**At1g29840 – Alpha/beta-Hydrolases superfamily protein, Arabidopsis thaliana**

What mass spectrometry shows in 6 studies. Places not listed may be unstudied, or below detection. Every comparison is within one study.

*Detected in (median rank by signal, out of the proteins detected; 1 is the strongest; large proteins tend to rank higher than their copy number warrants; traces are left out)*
* seedling: #3600 of 6100 (3 studies, 2100 to 4500)
* seed: #4800 of 7800 (1 study)

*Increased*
* 150 mM NaCl for 2 days vs untreated, in Col-0 — seedlings of Arabidopsis thaliana Col-0 — 2.4-fold (n=3)
* nitrogen starvation vs control with nitrogen — Arabidopsis thaliana Col-0 plants — 2.1-fold (n=4)
* nitrogen starvation vs control with nitrogen, in atg8 nine-gene mutant — Arabidopsis thaliana plants — 2-fold (n=4)